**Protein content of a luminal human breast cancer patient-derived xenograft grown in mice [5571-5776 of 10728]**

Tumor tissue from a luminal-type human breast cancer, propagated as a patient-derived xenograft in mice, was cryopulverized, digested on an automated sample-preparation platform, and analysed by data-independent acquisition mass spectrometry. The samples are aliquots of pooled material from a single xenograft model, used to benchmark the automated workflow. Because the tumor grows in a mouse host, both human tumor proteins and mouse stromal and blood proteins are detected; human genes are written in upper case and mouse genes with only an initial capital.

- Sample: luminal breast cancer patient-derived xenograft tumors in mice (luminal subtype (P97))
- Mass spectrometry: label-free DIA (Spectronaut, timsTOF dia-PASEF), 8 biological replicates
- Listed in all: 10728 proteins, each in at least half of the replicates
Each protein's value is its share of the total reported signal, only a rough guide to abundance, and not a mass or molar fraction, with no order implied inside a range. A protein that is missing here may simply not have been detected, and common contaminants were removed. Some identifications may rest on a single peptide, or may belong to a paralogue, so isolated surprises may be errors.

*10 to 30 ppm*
- ABITRAM – Protein Abitram [Q9NX38] from Homo sapiens
- Ace – Angiotensin-converting enzyme [P09470] from Mus musculus
- ACP2 – Lysosomal acid phosphatase [P11117] from Homo sapiens
- Adsl – Adenylosuccinate lyase [P54822] from Mus musculus
- AKAP17A – A-kinase anchor protein 17A [Q02040] from Homo sapiens
- AKR1C3 – Aldo-keto reductase family 1 member C3 [P42330] from Homo sapiens
- ALG11 – GDP-Man:Man(3)GlcNAc(2)-PP-Dol alpha-1,2-mannosyltransferase [Q2TAA5] from Homo sapiens
- Ankfy1 – Rabankyrin-5 [Q810B6] from Mus musculus
- ANKIB1 – Ankyrin repeat and IBR domain-containing protein 1 [Q9P2G1] from Homo sapiens
- Apob – Apolipoprotein B-100 [E9Q414] from Mus musculus
- APOBEC3B – DNA dC->dU-editing enzyme APOBEC-3B [Q9UH17] from Homo sapiens
- APPL2 – DCC-interacting protein 13-beta [Q8NEU8] from Homo sapiens
- ARHGAP8 – Rho GTPase-activating protein 8 [P85298] from Homo sapiens
- Arl1 – ADP-ribosylation factor-like protein 1 [P61211] from Mus musculus
- ARMH3 – Armadillo-like helical domain-containing protein 3 [Q5T2E6] from Homo sapiens
- Arpc3 – Actin-related protein 2/3 complex subunit 3 [Q9JM76] from Mus musculus
- ASAP2 – Arf-GAP with SH3 domain, ANK repeat and PH domain-containing protein 2 [O43150] from Homo sapiens
- ASDURF – ASNSD1 upstream open reading frame protein [L0R819] from Homo sapiens
- Asl – Argininosuccinate lyase [Q91YI0] from Mus musculus
- ATG4B – Cysteine protease ATG4B [Q9Y4P1] from Homo sapiens
- Atp1a1 – Sodium/potassium-transporting ATPase subunit alpha-1 [Q8VDN2] from Mus musculus
- Atp1b3 – Sodium/potassium-transporting ATPase subunit beta-3 [P97370] from Mus musculus
- BBX – HMG box transcription factor BBX [Q8WY36] from Homo sapiens
- BCAS1 – Breast carcinoma-amplified sequence 1 [O75363] from Homo sapiens
- BICDL2 – BICD family-like cargo adapter 2 [A1A5D9] from Homo sapiens
- BMI1 – Polycomb complex protein BMI-1 [P35226] from Homo sapiens
- BMP2K – BMP-2-inducible protein kinase [Q9NSY1] from Homo sapiens
- C4bpa – C4b-binding protein [P08607] from Mus musculus
- CASP3 – Caspase-3 [P42574] from Homo sapiens
- Casp8 – Caspase-8 [O89110] from Mus musculus
- CBFB – Core-binding factor subunit beta [Q13951] from Homo sapiens
- CCDC43 – Coiled-coil domain-containing protein 43 [Q96MW1] from Homo sapiens
- CCNK – Cyclin-K [O75909] from Homo sapiens
- CCNL1 – Cyclin-L1 [Q9UK58] from Homo sapiens
- Cd36 – Platelet glycoprotein 4 [Q08857] from Mus musculus
- CD82 – CD82 antigen [P27701] from Homo sapiens
- Cdc42ep1 – Cdc42 effector protein 1 [Q91W92] from Mus musculus
- Cdc42ep2 – Cdc42 effector protein 2 [Q8JZX9] from Mus musculus
- CDKN2A – Cyclin-dependent kinase inhibitor 2A [P42771] from Homo sapiens
- CDKN2AIPNL – CDKN2AIP N-terminal-like protein [Q96HQ2] from Homo sapiens
- CDYL – Chromodomain Y-like protein [Q9Y232] from Homo sapiens
- CGNL1 – Cingulin-like protein 1 [Q0VF96] from Homo sapiens
- CHKA – Choline kinase alpha [P35790] from Homo sapiens
- Clec11a – C-type lectin domain family 11 member A [O88200] from Mus musculus
- CNNM3 – Metal transporter CNNM3 [Q8NE01] from Homo sapiens
- COL14A1 – Collagen alpha-1(XIV) chain [Q05707] from Homo sapiens
- CRTC2 – CREB-regulated transcription coactivator 2 [Q53ET0] from Homo sapiens
- CSNK1G3 – Casein kinase I isoform gamma-3 [Q9Y6M4] from Homo sapiens
- Cul9 – Cullin-9 [Q80TT8] from Mus musculus
- Cyb5a – Cytochrome b5 [P56395] from Mus musculus
- CYP27A1 – Sterol 26-hydroxylase, mitochondrial [Q02318] from Homo sapiens
- DAXX – Death domain-associated protein 6 [Q9UER7] from Homo sapiens
- Dcxr – L-xylulose reductase [Q91X52] from Mus musculus
- Dkc1 – H/ACA ribonucleoprotein complex subunit DKC1 [Q9ESX5] from Mus musculus
- DPP8 – Dipeptidyl peptidase 8 [Q6V1X1] from Homo sapiens
- DVL1 – Segment polarity protein dishevelled homolog DVL-1 [O14640] from Homo sapiens
- Elmod2 – ELMO domain-containing protein 2 [Q8BGF6] from Mus musculus
- Emc2 – ER membrane protein complex subunit 2 [Q9CRD2] from Mus musculus
- Eno3 – Beta-enolase [P21550] from Mus musculus
- Epn2 – Epsin-2 [Q8CHU3] from Mus musculus
- Esyt2 – Extended synaptotagmin-2 [Q3TZZ7] from Mus musculus
- ETV6 – Transcription factor ETV6 [P41212] from Homo sapiens
- EXOSC5 – Exosome complex component RRP46 [Q9NQT4] from Homo sapiens
- FASTKD5 – FAST kinase domain-containing protein 5, mitochondrial [Q7L8L6] from Homo sapiens
- Fcgrt – IgG receptor FcRn large subunit p51 [Q61559] from Mus musculus
- FDX2 – Ferredoxin-2, mitochondrial [Q6P4F2] from Homo sapiens
- Fnbp1 – Formin-binding protein 1 [Q80TY0] from Mus musculus
- FRK – Tyrosine-protein kinase FRK [P42685] from Homo sapiens
- FTSJ1 – tRNA (cytidine(32)/guanosine(34)-2'-O)-methyltransferase [Q9UET6] from Homo sapiens
- Gbp2 – Guanylate-binding protein 2 [Q9Z0E6] from Mus musculus
- GLIPR2 – Golgi-associated plant pathogenesis-related protein 1 [Q9H4G4] from Homo sapiens
- GMEB2 – Glucocorticoid modulatory element-binding protein 2 [Q9UKD1] from Homo sapiens
- Gmfb – Glia maturation factor beta [Q9CQI3] from Mus musculus
- GNG10 – Guanine nucleotide-binding protein G(I)/G(S)/G(O) subunit gamma-10 [P50151] from Homo sapiens
- Grpel1 – GrpE protein homolog 1, mitochondrial [Q99LP6] from Mus musculus
- GTF2B – Transcription initiation factor IIB [Q00403] from Homo sapiens
- GUF1 – Translation factor GUF1, mitochondrial [Q8N442] from Homo sapiens
- Hdgf – Hepatoma-derived growth factor [P51859] from Mus musculus
- HIP1 – Huntingtin-interacting protein 1 [O00291] from Homo sapiens
- HLA-DRB1 – HLA class II histocompatibility antigen, DRB1 beta chain [P01911] from Homo sapiens
- Hnrnpll – Heterogeneous nuclear ribonucleoprotein L-like [Q921F4] from Mus musculus
- Hsd17b12 – Very-long-chain 3-oxoacyl-CoA reductase [O70503] from Mus musculus
- IFT20 – Intraflagellar transport protein 20 homolog [Q8IY31] from Homo sapiens
- ILRUN – Protein ILRUN [Q9H6K1] from Homo sapiens
- INIP – SOSS complex subunit C [Q9NRY2] from Homo sapiens
- ITPRID2 – Protein ITPRID2 [P28290] from Homo sapiens
- JMJD7 – Bifunctional peptidase and (3S)-lysyl hydroxylase JMJD7 [P0C870] from Homo sapiens
- KIAA0930 – Uncharacterized protein KIAA0930 [Q6ICG6] from Homo sapiens
- KLHL7 – Kelch-like protein 7 [Q8IXQ5] from Homo sapiens
- LENG9 – Leukocyte receptor cluster member 9 [Q96B70] from Homo sapiens
- Lox – Protein-lysine 6-oxidase [P28301] from Mus musculus
- Loxhd1 – Lipoxygenase homology domain-containing protein 1 [C8YR32] from Mus musculus
- MAN2B2 – Epididymis-specific alpha-mannosidase [Q9Y2E5] from Homo sapiens
- MAPK8IP3 – C-Jun-amino-terminal kinase-interacting protein 3 [Q9UPT6] from Homo sapiens
- Mcfd2 – Multiple coagulation factor deficiency protein 2 homolog [Q8K5B2] from Mus musculus
- MDP1 – Magnesium-dependent phosphatase 1 [Q86V88] from Homo sapiens
- Metap2 – Methionine aminopeptidase 2 [O08663] from Mus musculus
- METTL15 – 12S rRNA N(4)-cytidine methyltransferase METTL15 [A6NJ78] from Homo sapiens
- MEX3D – RNA-binding protein MEX3D [Q86XN8] from Homo sapiens
- MICALL1 – MICAL-like protein 1 [Q8N3F8] from Homo sapiens
- MINDY3 – Ubiquitin carboxyl-terminal hydrolase MINDY-3 [Q9H8M7] from Homo sapiens
- Mmp3 – Stromelysin-1 [P28862] from Mus musculus
- MORC2 – ATPase MORC2 [Q9Y6X9] from Homo sapiens
- Mpeg1 – Macrophage-expressed gene 1 protein [A1L314] from Mus musculus
- MPHOSPH10 – U3 small nucleolar ribonucleoprotein protein MPP10 [O00566] from Homo sapiens
- MRC1 – Macrophage mannose receptor 1 [P22897] from Homo sapiens
- MRM3 – rRNA methyltransferase 3, mitochondrial [Q9HC36] from Homo sapiens
- Mrpl12 – Large ribosomal subunit protein bL12m [Q9DB15] from Mus musculus
- MUC6 – Mucin-6 [Q6W4X9] from Homo sapiens
- Mybpc2 – Myosin-binding protein C, fast-type [Q5XKE0] from Mus musculus
- Nat10 – RNA cytidine acetyltransferase [Q8K224] from Mus musculus
- NEU1 – Sialidase-1 [Q99519] from Homo sapiens
- NHEJ1 – Non-homologous end-joining factor 1 [Q9H9Q4] from Homo sapiens
- Nmi – N-myc-interactor [O35309] from Mus musculus
- NOL9 – Polynucleotide 5'-hydroxyl-kinase NOL9 [Q5SY16] from Homo sapiens
- OSBPL3 – Oxysterol-binding protein-related protein 3 [Q9H4L5] from Homo sapiens
- OSBPL6 – Oxysterol-binding protein-related protein 6 [Q9BZF3] from Homo sapiens
- Otud4 – OTU domain-containing protein 4 [B2RRE7] from Mus musculus
- PCF11 – Pre-mRNA cleavage complex 2 protein Pcf11 [O94913] from Homo sapiens
- PDCD2 – Programmed cell death protein 2 [Q16342] from Homo sapiens
- PDE4DIP – Myomegalin [Q5VU43] from Homo sapiens
- PDLIM7 – PDZ and LIM domain protein 7 [Q9NR12] from Homo sapiens
- PFKFB4 – 6-phosphofructo-2-kinase/fructose-2,6-bisphosphatase 4 [Q16877] from Homo sapiens
- PIGO – GPI ethanolamine phosphate transferase 3, catalytic subunit [Q8TEQ8] from Homo sapiens
- Plbd2 – Putative phospholipase B-like 2 [Q3TCN2] from Mus musculus
- PLCE1 – 1-phosphatidylinositol 4,5-bisphosphate phosphodiesterase epsilon-1 [Q9P212] from Homo sapiens
- Plgrkt – Plasminogen receptor (KT) [Q9D3P8] from Mus musculus
- Pml – Protein PML [Q60953] from Mus musculus
- PNISR – Arginine/serine-rich protein PNISR [Q8TF01] from Homo sapiens
- POLR2M – DNA-directed RNA polymerase II subunit GRINL1A, isoforms 4/5 [Q6EEV4] from Homo sapiens
- POM121 – Nuclear envelope pore membrane protein POM 121 [Q96HA1] from Homo sapiens
- PPP1R3D – Protein phosphatase 1 regulatory subunit 3D [O95685] from Homo sapiens
- PREPL – Prolyl endopeptidase-like [Q4J6C6] from Homo sapiens
- PRKAR1A – cAMP-dependent protein kinase type I-alpha regulatory subunit [P10644] from Homo sapiens
- Prpf40a – Pre-mRNA-processing factor 40 homolog A [Q9R1C7] from Mus musculus
- Psmd8 – 26S proteasome non-ATPase regulatory subunit 8 [Q9CX56] from Mus musculus
- PTPN14 – Tyrosine-protein phosphatase non-receptor type 14 [Q15678] from Homo sapiens
- PUS10 – tRNA pseudouridine synthase Pus10 [Q3MIT2] from Homo sapiens
- RAB21 – Ras-related protein Rab-21 [Q9UL25] from Homo sapiens
- RAB38 – Ras-related protein Rab-38 [P57729] from Homo sapiens
- RABEP2 – Rab GTPase-binding effector protein 2 [Q9H5N1] from Homo sapiens
- Rad23b – UV excision repair protein RAD23 homolog B [P54728] from Mus musculus
- Rcc2 – Protein RCC2 [Q8BK67] from Mus musculus
- Rel – Proto-oncogene c-Rel [P15307] from Mus musculus
- RFX5 – DNA-binding protein RFX5 [P48382] from Homo sapiens
- RGL2 – Ral guanine nucleotide dissociation stimulator-like 2 [O15211] from Homo sapiens
- RHBDD2 – Rhomboid domain-containing protein 2 [Q6NTF9] from Homo sapiens
- RINT1 – RAD50-interacting protein 1 [Q6NUQ1] from Homo sapiens
- RNF25 – E3 ubiquitin-protein ligase RNF25 [Q96BH1] from Homo sapiens
- RP2 – Protein XRP2 [O75695] from Homo sapiens
- Rpp30 – Ribonuclease P protein subunit p30 [O88796] from Mus musculus
- Rras – Ras-related protein R-Ras [P10833] from Mus musculus
- Rrm2b – Ribonucleoside-diphosphate reductase subunit M2 B [Q6PEE3] from Mus musculus
- RSRC1 – Serine/Arginine-related protein 53 [Q96IZ7] from Homo sapiens
- SCLY – Selenocysteine lyase [Q96I15] from Homo sapiens
- SERPINA5 – Plasma serine protease inhibitor [P05154] from Homo sapiens
- SHANK2 – SH3 and multiple ankyrin repeat domains protein 2 [Q9UPX8] from Homo sapiens
- SHB – SH2 domain-containing adapter protein B [Q15464] from Homo sapiens
- SIKE1 – Suppressor of IKBKE 1 [Q9BRV8] from Homo sapiens
- SIPA1L3 – Signal-induced proliferation-associated 1-like protein 3 [O60292] from Homo sapiens
- SLC25A16 – Solute carrier family 25 member 16 [P16260] from Homo sapiens
- SLC25A17 – Peroxisomal membrane protein PMP34 [O43808] from Homo sapiens
- SLU7 – Pre-mRNA-splicing factor SLU7 [O95391] from Homo sapiens
- Smc2 – Structural maintenance of chromosomes protein 2 [Q8CG48] from Mus musculus
- SNX24 – Sorting nexin-24 [Q9Y343] from Homo sapiens
- SNX33 – Sorting nexin-33 [Q8WV41] from Homo sapiens
- Snx4 – Sorting nexin-4 [Q91YJ2] from Mus musculus
- Sp100 – Nuclear autoantigen Sp-100 [O35892] from Mus musculus
- SPG7 – Mitochondrial inner membrane m-AAA protease component paraplegin [Q9UQ90] from Homo sapiens
- SRCAP – Helicase SRCAP [Q6ZRS2] from Homo sapiens
- SRGAP2 – SLIT-ROBO Rho GTPase-activating protein 2 [O75044] from Homo sapiens
- SSBP4 – Single-stranded DNA-binding protein 4 [Q9BWG4] from Homo sapiens
- STARD13 – StAR-related lipid transfer protein 13 [Q9Y3M8] from Homo sapiens
- STARD5 – StAR-related lipid transfer protein 5 [Q9NSY2] from Homo sapiens
- STAT5B – Signal transducer and activator of transcription 5B [P51692] from Homo sapiens
- STK25 – Serine/threonine-protein kinase 25 [O00506] from Homo sapiens
- SURF1 – Surfeit locus protein 1 [Q15526] from Homo sapiens
- TBCD – Tubulin-specific chaperone D [Q9BTW9] from Homo sapiens
- TBK1 – Serine/threonine-protein kinase TBK1 [Q9UHD2] from Homo sapiens
- TENT4B – Terminal nucleotidyltransferase 4B [Q8NDF8] from Homo sapiens
- Timm13 – Mitochondrial import inner membrane translocase subunit Tim13 [P62075] from Mus musculus
- TM9SF1 – Transmembrane 9 superfamily member 1 [O15321] from Homo sapiens
- TMEM41B – Transmembrane protein 41B [Q5BJD5] from Homo sapiens
- TRAPPC11 – Trafficking protein particle complex subunit 11 [Q7Z392] from Homo sapiens
- Trappc2 – Trafficking protein particle complex subunit 2 [Q9CQP2] from Mus musculus
- TRAPPC2/TRAPPC2B – Trafficking protein particle complex subunit 2 [P0DI81] from Homo sapiens
- TRIM29 – Tripartite motif-containing protein 29 [Q14134] from Homo sapiens
- TRIM4 – E3 ubiquitin-protein ligase TRIM4 [Q9C037] from Homo sapiens
- TSEN15 – tRNA-splicing endonuclease subunit Sen15 [Q8WW01] from Homo sapiens
- TSPYL1 – Testis-specific Y-encoded-like protein 1 [Q9H0U9] from Homo sapiens
- TTC39A – Tetratricopeptide repeat protein 39A [Q5SRH9] from Homo sapiens
- TUBA1C – Tubulin alpha-1C chain [Q9BQE3] from Homo sapiens
- TUBAL3 – Tubulin alpha chain-like 3 [A6NHL2] from Homo sapiens
- Ufl1 – E3 UFM1-protein ligase 1 [Q8CCJ3] from Mus musculus
- ULK3 – Serine/threonine-protein kinase ULK3 [Q6PHR2] from Homo sapiens
- USE1 – Vesicle transport protein USE1 [Q9NZ43] from Homo sapiens
- Vps35 – Vacuolar protein sorting-associated protein 35 [Q9EQH3] from Mus musculus
- VPS53 – Vacuolar protein sorting-associated protein 53 homolog [Q5VIR6] from Homo sapiens
- VPS8 – Vacuolar protein sorting-associated protein 8 homolog [Q8N3P4] from Homo sapiens
- VWA1 – von Willebrand factor A domain-containing protein 1 [Q6PCB0] from Homo sapiens
- Washc4 – WASH complex subunit 4 [Q3UMB9] from Mus musculus
- WDR35 – WD repeat-containing protein 35 [Q9P2L0] from Homo sapiens
- YBEY – Endoribonuclease YbeY [P58557] from Homo sapiens
- ZFYVE1 – Zinc finger FYVE domain-containing protein 1 [Q9HBF4] from Homo sapiens
- ZFYVE21 – Zinc finger FYVE domain-containing protein 21 [Q9BQ24] from Homo sapiens
- ZNF462 – Zinc finger protein 462 [Q96JM2] from Homo sapiens